# rps1702 (Small ribosomal subunit protein eS17B) in Schizosaccharomyces pombe [Q9P7J6]

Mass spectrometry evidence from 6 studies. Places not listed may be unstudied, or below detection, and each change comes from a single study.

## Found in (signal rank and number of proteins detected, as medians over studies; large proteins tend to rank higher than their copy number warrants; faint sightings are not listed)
- cultured cells — #160 of 1800 (4 studies, 82 to 740)

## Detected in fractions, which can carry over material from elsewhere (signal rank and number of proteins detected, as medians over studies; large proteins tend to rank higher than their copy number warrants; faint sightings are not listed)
- cultured cells, culture medium — #540 of 2800 (1 study)

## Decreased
- Schizosaccharomyces pombe whole-cell lysates | phosphate-free medium for 4 h vs before starvation | 1.4×
- Schizosaccharomyces pombe whole-cell lysates | phosphate-free medium for 8 h vs before starvation | 2.4×
- Schizosaccharomyces pombe whole-cell lysates | phosphate-free medium for 12 h vs before starvation | 3.1×
- Schizosaccharomyces pombe whole-cell lysates | phosphate-free medium for 24 h vs before starvation | 4.2×